== Protein content of porcine IPEC-J2 intestinal epithelial cells infected with Salmonella Typhimurium after control mimic transfection (1 to 294 of 2063) ==

IPEC-J2 cells, a non-transformed epithelial line from neonatal piglet jejunum, were transfected with a non-targeting negative-control microRNA mimic and, two days later, infected with Salmonella enterica serovar Typhimurium. Extracellular bacteria were killed with gentamicin after one hour, leaving bacteria that had invaded the cells. Salmonella Typhimurium is an intracellular pathogen that causes enteric disease in pigs and is a major zoonotic source of human salmonellosis.

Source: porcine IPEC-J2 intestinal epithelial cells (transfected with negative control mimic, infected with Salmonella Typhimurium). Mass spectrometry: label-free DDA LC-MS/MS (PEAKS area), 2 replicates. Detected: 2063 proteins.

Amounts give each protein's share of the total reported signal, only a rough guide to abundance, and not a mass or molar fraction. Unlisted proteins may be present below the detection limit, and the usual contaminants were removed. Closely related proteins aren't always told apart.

• ANXA2, Annexin: 6.6%
• HSPA8, Uncharacterized protein: 3.4%
• HSPB1, Heat shock 27 kDa protein: 2.8%
• EEF2, Eukaryotic translation elongation factor 2: 2.7%
• GAPDH, Glyceraldehyde-3-phosphate dehydrogenase: 2.6%
• HSPA5, 78 kDa glucose-regulated protein: 2.1%
• HSPD1, 60 kDa chaperonin: 1.6%
• NCL, Nucleolin: 1.3%
• PPIA, Peptidyl-prolyl cis-trans isomerase A: 1.2%
• ANXA1, Annexin: 1.2%
• ENO1, 2-phospho-D-glycerate hydro-lyase: 1.2%
• P62802, Histone H4: 1.1%
• ANXA8, Annexin: 1%
• EZR, Ezrin: 1%
• HSP90AB1, HATPase_c domain-containing protein: 0.97%
• HSPA9, 75 kDa glucose-regulated protein: 0.94%
• CLIC1, Chloride intracellular channel protein: 0.89%
• P4HB, Protein disulfide-isomerase: 0.88%
• ACTN1, Uncharacterized protein: 0.86%
• GLUD1, Glutamate dehydrogenase (NAD(P)(+)): 0.83%
• ATP5F1B, ATP synthase subunit beta: 0.81%
• TKT, Transketolase: 0.8%
• HSP90AA1, Heat shock protein HSP 90-alpha: 0.78%
• PDIA3, Protein disulfide-isomerase: 0.74%
• YWHAZ, Tyrosine 3-monooxygenase/tryptophan 5-monooxygenase activation protein zeta: 0.74%
• KRT18, Keratin 18: 0.69%
• NPM1, Nucleophosmin: 0.67%
• CLTC, Clathrin heavy chain: 0.64%
• MDH2, Malate dehydrogenase: 0.63%
• PGK1, Phosphoglycerate kinase: 0.59%
• VCP, 15S Mg(2+)-ATPase p97 subunit: 0.59%
• IQGAP1, Uncharacterized protein: 0.56%
• EEF1G, Elongation factor 1-gamma: 0.56%
• HSPA4, Heat shock 70 kDa protein 4: 0.54%
• ANXA5, Annexin: 0.51%
• CFL1, Cofilin non-muscle isoform: 0.5%
• LDHA, L-lactate dehydrogenase: 0.5%
• RPS3, Small ribosomal subunit protein uS3: 0.47%
• TUBB, Tubulin beta chain: 0.45%
• PGAM1, Phosphoglycerate mutase: 0.42%
• VDAC2, Non-selective voltage-gated ion channel VDAC2: 0.41%
• RPS3A, 40S ribosomal protein S3a: 0.4%
• LGALS3, Galectin: 0.39%
• FASN, Beta-ketoacyl-[acyl-carrier-protein] synthase I: 0.39%
• GOT2, Aspartate aminotransferase: 0.38%
• CKAP4, Cytoskeleton associated protein 4: 0.38%
• RPSA, Small ribosomal subunit protein uS2: 0.38%
• CALR, Calreticulin: 0.38%
• HYOU1, Hypoxia up-regulated 1: 0.37%
• TAGLN2, Transgelin: 0.36%
• DYNC1H1, Uncharacterized protein: 0.35%
• LASP1, LIM and SH3 domain protein 1: 0.34%
• VDAC1, Non-selective voltage-gated ion channel VDAC1: 0.33%
• RPLP0, Large ribosomal subunit protein uL10: 0.33%
• RPL5, 60S ribosomal protein L5: 0.32%
• LGALS1, Galectin: 0.32%
• LDHB, L-lactate dehydrogenase: 0.32%
• PDIA4, Protein disulfide-isomerase: 0.3%
• RACK1, Small ribosomal subunit protein RACK1: 0.3%
• PFN1, Profilin: 0.3%
• PDLIM1, PDZ and LIM domain 1: 0.3%
• LRPPRC, Leucine rich pentatricopeptide repeat containing: 0.29%
• HNRNPA1, Helix-destabilizing protein: 0.29%
• EEF1D, Uncharacterized protein: 0.28%
• HNRNPK, Heterogeneous nuclear ribonucleoprotein K: 0.28%
• TAGLN, Transgelin: 0.27%
• PKM, Multifunctional fusion protein: 0.27%
• AHNAK, AHNAK nucleoprotein: 0.27%
• CCT3, T-complex protein 1 subunit gamma: 0.26%
• ARHGDIA, Rho GDP dissociation inhibitor alpha: 0.26%
• STIP1, Stress induced phosphoprotein 1: 0.26%
• ASNS, Asparagine synthetase [glutamine-hydrolyzing]: 0.26%
• ACLY, ATP-citrate synthase: 0.25%
• CKB, Creatine kinase B-type: 0.24%
• PCNA, Proliferating cell nuclear antigen: 0.24%
• DHX9, DEAH box protein 9: 0.23%
• TLN1, Talin 1: 0.23%
• RPL7A, 60S ribosomal protein L7a: 0.23%
• AHCY, Adenosylhomocysteinase: 0.23%
• RPL4, 60S ribosomal protein L4: 0.22%
• KHSRP, KH-type splicing regulatory protein: 0.22%
• LMNB1, Lamin B1: 0.22%
• RPS4X, 40S ribosomal protein S4: 0.21%
• RPL6, Large ribosomal subunit protein eL6: 0.21%
• CRK, 14_3_3 domain-containing protein: 0.2%
• RAN, GTP-binding nuclear protein Ran: 0.2%
• CCT8, CCT-theta: 0.2%
• RPL10A, Ribosomal protein: 0.2%
• ACTN4, Actinin alpha 4: 0.2%
• KPNB1, Karyopherin subunit beta 1: 0.2%
• THBS1, Thrombospondin 1: 0.19%
• UBA1, Ubiquitin-activating enzyme E1: 0.19%
• CNN2, Calponin: 0.19%
• GANAB, Neutral alpha-glucosidase AB: 0.19%
• MSN, Moesin: 0.19%
• PTBP1, Polypyrimidine tract-binding protein 1: 0.19%
• RPS2, 40S ribosomal protein S2: 0.19%
• ALDOA, Fructose-bisphosphate aldolase: 0.19%
• SLC25A3, Phosphate carrier protein mitochondrial: 0.18%
• CSE1L, Chromosome segregation 1-like protein: 0.18%
• NME2, Nucleoside diphosphate kinase: 0.18%
• PRDX6, Peroxiredoxin-6: 0.18%
• SND1, Staphylococcal nuclease domain-containing protein: 0.18%
• CCT2, CCT-beta: 0.18%
• HNRNPAB, Heterogeneous nuclear ribonucleoprotein A/B isoform b: 0.18%
• PHB, Prohibitin: 0.18%
• CANX, Calnexin: 0.18%
• MDH1, Malate dehydrogenase: 0.18%
• RPL3, 60S ribosomal protein L3: 0.16%
• RNH1, Ribonuclease inhibitor: 0.16%
• PHB2, Prohibitin: 0.16%
• GFPT1, Glutamine--fructose-6-phosphate transaminase (isomerizing): 0.16%
• HMGB1, High mobility group protein 1: 0.16%
• PDIA6, Protein disulfide-isomerase A6: 0.15%
• PRDX1, Peroxiredoxin-1: 0.15%
• CCT4, T-complex protein 1 subunit delta: 0.15%
• EPRS1, Glutamyl-tRNA synthetase: 0.15%
• RPS5, 40S ribosomal protein S5: 0.15%
• COPG1, Coatomer subunit gamma: 0.15%
• ANXA6, Annexin: 0.15%
• TGM2, Transglutaminase 2: 0.15%
• XPO5, Exportin 5: 0.15%
• RDX, Radixin: 0.15%
• PABPC1, Polyadenylate-binding protein: 0.15%
• RPL7, Ribosomal protein L7: 0.15%
• TALDO1, Transaldolase: 0.15%
• ACAT1, Acetyl-CoA acetyltransferase 1: 0.14%
• PCBP1, Uncharacterized protein: 0.14%
• SFPQ, Splicing factor proline and glutamine rich: 0.14%
• EPS8L2, EPS8 like 2: 0.14%
• TXN, Thioredoxin: 0.14%
• ILF3, Interleukin enhancer binding factor 3: 0.14%
• CCT5, CCT-epsilon: 0.14%
• MAPRE1, APC-binding protein EB1: 0.14%
• TCP1, CCT-alpha: 0.14%
• RPS6, 40S ribosomal protein S6: 0.14%
• PLS1, Plastin 1: 0.13%
• NUDT3, S10_plectin domain-containing protein: 0.13%
• COPA, Coatomer subunit alpha: 0.13%
• WDR1, WD repeat domain 1: 0.13%
• CAP1, Adenylyl cyclase-associated protein: 0.13%
• EEF1B, Elongation factor 1-beta: 0.13%
• F3, Tissue factor: 0.13%
• ITGB1, Integrin beta: 0.13%
• CD2AP, CD2-associated protein: 0.12%
• RAB7A, RAB7A member RAS oncogene family: 0.12%
• GARS1, Diadenosine tetraphosphate synthetase: 0.12%
• COPB1, Coatomer subunit beta: 0.12%
• CAPN2, Calcium-activated neutral proteinase 2: 0.12%
• DLD, Dihydrolipoyl dehydrogenase: 0.12%
• NAP1L1, Nucleosome assembly protein 1 like 1: 0.12%
• SSB, Lupus La protein: 0.12%
• TARS1, Threonyl-tRNA synthetase: 0.12%
• TPI1, Triosephosphate isomerase: 0.12%
• EIF4A1, RNA helicase: 0.12%
• CTNND1, Catenin delta 1: 0.12%
• RPL13, 60S ribosomal protein L13: 0.11%
• ATP1A1, Sodium/potassium-transporting ATPase subunit alpha: 0.11%
• RPS13, 40S ribosomal protein S13: 0.11%
• RPS19, 40S ribosomal protein S19: 0.11%
• RPS18, Small ribosomal subunit protein uS13: 0.11%
• IGF2BP1, IGF-II mRNA-binding protein 1: 0.11%
• RPL21, Large ribosomal subunit protein eL21: 0.11%
• DLAT, Acetyltransferase component of pyruvate dehydrogenase complex: 0.1%
• RPL23A, Ribosomal protein L23a: 0.1%
• TRAP1, TNF receptor associated protein 1: 0.1%
• SARS1, Seryl-tRNA synthetase: 0.1%
• PLS3, Plastin 3: 0.1%
• RARS1, Arginine--tRNA ligase cytoplasmic: 0.099%
• TPM4, Tropomyosin alpha-4 chain: 0.099%
• TUFM, Elongation factor Tu: 0.099%
• ATIC, 5-aminoimidazole-4-carboxamide ribonucleotide formyltransferase: 0.099%
• ILF2, Interleukin enhancer binding factor 2: 0.098%
• RPS25, 40S ribosomal protein S25: 0.097%
• PCK2, Phosphoenolpyruvate carboxykinase (GTP): 0.097%
• A0A5G2RFB8, Histone H2A: 0.097%
• CCT6A, Uncharacterized protein: 0.097%
• ACTR3, Actin-like protein 3: 0.096%
• PPL, Periplakin: 0.096%
• ATP5F1A, ATP synthase subunit alpha: 0.096%
• HNRNPA3, Heterogeneous nuclear ribonucleoprotein A3 isoform a: 0.096%
• RPS7, 40S ribosomal protein S7: 0.096%
• UGGT1, UDP-glucose glycoprotein glucosyltransferase 1: 0.095%
• RPS17, Small ribosomal subunit protein eS17: 0.093%
• DDX3X, RNA helicase: 0.093%
• RPL30, 60S ribosomal protein L30: 0.093%
• RPL8, 60S ribosomal protein L8: 0.092%
• RPS8, 40S ribosomal protein S8: 0.092%
• PDCD6IP, BRO1 domain-containing protein: 0.092%
• ACOT9, Acyl-CoA thioesterase 9: 0.091%
• DDX21, RNA helicase: 0.09%
• SEPTIN2, Septin: 0.09%
• IDH2, Isocitrate dehydrogenase: 0.09%
• HSP90B1, Endoplasmin: 0.09%
• KRT7, Keratin 7: 0.09%
• HNRNPF, Heterogeneous nuclear ribonucleoprotein F: 0.089%
• SRSF3, Serine and arginine rich splicing factor 3: 0.089%
• LARS1, Leucyl-tRNA synthetase: 0.089%
• RPS16, Small ribosomal subunit protein uS9: 0.088%
• OTUB1, Ubiquitin thioesterase: 0.087%
• ARCN1, Coatomer subunit delta: 0.087%
• NONO, Non-POU domain containing octamer binding: 0.086%
• RPL23, Large ribosomal subunit protein uL14: 0.086%
• RPL29, 60S ribosomal protein L29: 0.086%
• UQCRC2, Ubiquinol-cytochrome c reductase core protein 2: 0.085%
• MACROH2A1, Core histone macro-H2A: 0.085%
• TES, Testin: 0.085%
• C9H1orf116, Chromosome 9 C1orf116 homolog: 0.084%
• CYC1, Cytochrome c1: 0.084%
• VARS1, Valyl-tRNA synthetase: 0.083%
• SEPTIN9, Septin 9: 0.082%
• HSP70.2, Heat shock protein 70.2: 0.081%
• HMGB2, High mobility group protein B2: 0.081%
• PEBP1, Uncharacterized protein: 0.081%
• MCM7, DNA replication licensing factor MCM7: 0.081%
• GLS, Glutaminase: 0.081%
• SLC25A24, Solute carrier family 25 member 24: 0.081%
• VAPB, Vesicle-associated membrane protein-associated protein B: 0.08%
• EIF5A, eIF-5a domain-containing protein: 0.079%
• NPEPPS, Aminopeptidase: 0.079%
• BCAT1, Branched-chain-amino-acid aminotransferase: 0.078%
• RPL10, 60S ribosomal protein L10: 0.076%
• DIAPH1, Diaphanous related formin 1: 0.076%
• PSMA1, Proteasome subunit alpha type: 0.076%
• PPIB, Peptidyl-prolyl cis-trans isomerase: 0.076%
• ANXA7, Annexin: 0.076%
• LONP1, Lon protease homolog mitochondrial: 0.075%
• HNRNPL, Uncharacterized protein: 0.075%
• PSMB2, Proteasome subunit beta: 0.074%
• EIF3A, Eukaryotic translation initiation factor 3 subunit A: 0.074%
• GSTO1, Glutathione S-transferase omega-1: 0.074%
• LOC100127131, Tubulin alpha chain: 0.074%
• FDPS, Farnesyl diphosphate synthase: 0.074%
• HSPE1, 10 kDa heat shock protein mitochondrial: 0.073%
• QARS1, Glutaminyl-tRNA synthetase: 0.073%
• EIF6, Eukaryotic translation initiation factor 6: 0.072%
• AARS1, Alanine--tRNA ligase: 0.072%
• TJP2, Uncharacterized protein: 0.072%
• YWHAH, Tyrosine 3-monooxygenase/tryptophan 5-monooxygenase activation protein eta: 0.071%
• ATP5F1C, ATP synthase subunit gamma: 0.07%
• RPL18, 60S ribosomal protein L18: 0.07%
• OGDH, Oxoglutarate dehydrogenase (succinyl-transferring): 0.069%
• SDHA, Succinate dehydrogenase [ubiquinone] flavoprotein subunit, mitochondrial: 0.069%
• ACAT2, Acetyl-CoA acetyltransferase 2: 0.069%
• RPS9, 40S ribosomal protein S9: 0.069%
• EIF4H, Eukaryotic translation initiation factor 4H: 0.068%
• YWHAQ, 14-3-3 protein theta: 0.068%
• RPL14, Large ribosomal subunit protein eL14: 0.068%
• FLNB, Filamin B: 0.068%
• HADHA, Trifunctional enzyme subunit alpha, mitochondrial: 0.067%
• COPB2, Coatomer subunit beta': 0.066%
• MARS1, Methionine--tRNA ligase cytoplasmic: 0.066%
• RPL19, 60S ribosomal protein L19: 0.066%
• ECHS1, Enoyl-CoA hydratase mitochondrial: 0.066%
• RPL26, KOW domain-containing protein: 0.065%
• GPD2, Glycerol-3-phosphate dehydrogenase: 0.065%
• SEPTIN7, Septin: 0.064%
• YWHAG, Uncharacterized protein: 0.064%
• RPS12, Small ribosomal subunit protein eS12: 0.064%
• CLIC4, Chloride intracellular channel protein: 0.064%
• RPS11, 40S ribosomal protein S11: 0.063%
• Jup, Junction plakoglobin: 0.063%
• S100A10, Calpactin I light chain: 0.063%
• HNRNPR, Heterogeneous nuclear ribonucleoprotein R: 0.062%
• PSMA3, Proteasome subunit alpha type: 0.062%
• NIBAN2, Niban apoptosis regulator 2: 0.062%
• ITGA2, Integrin subunit alpha 2: 0.062%
• IMMT, MICOS complex subunit MIC60: 0.061%
• GCN1, GCN1 activator of EIF2AK4: 0.06%
• CDV3, CDV3 homolog: 0.06%
• SUCLG1, Succinate--CoA ligase: 0.059%
• PSMA2, Proteasome subunit alpha type: 0.059%
• EIF2S1, Eukaryotic translation initiation factor 2 subunit 1: 0.059%
• SRSF1, Serine/arginine-rich splicing factor 1: 0.059%
• UQCRC1, Ubiquinol-cytochrome c reductase core protein 1: 0.058%
• NACA, NAC-A/B domain-containing protein: 0.058%
• FN1, Fibronectin: 0.058%
• ALYREF, Aly/REF export factor: 0.057%
• WARS1, Tryptophan--tRNA ligase, cytoplasmic: 0.057%
• ATP5PO, ATP synthase peripheral stalk subunit OSCP: 0.057%
• MAP4, Microtubule-associated protein: 0.057%
• PPIF, Peptidyl-prolyl cis-trans isomerase: 0.056%
• RRM1, Ribonucleoside-diphosphate reductase: 0.056%
• CDC42, Cell division control protein 42 homolog: 0.056%
• APLP2, Amyloid beta precursor like protein 2: 0.056%
• RPS20, Small ribosomal subunit protein uS10: 0.055%
• TPT1, Translationally-controlled tumor protein: 0.055%
• MAPK1, Mitogen-activated protein kinase: 0.055%
• CTNNA1, Catenin alpha 1: 0.054%
• RPL12, 60S ribosomal protein L12: 0.054%
• H1-4, H1.4 linker histone cluster member: 0.054%
• GLRX3, Glutaredoxin 3: 0.054%
• GMPS, Glutamine amidotransferase: 0.053%
• KIF5B, Kinesin-like protein: 0.053%

Annexin A2 is the most abundant protein, followed by heat shock proteins (HSPA8, HSPB1), translation elongation factor EEF2 and GAPDH. Epithelial features such as keratin 18 and ezrin remain prominent. Only pig proteins were searched for, so bacterial proteins are not represented.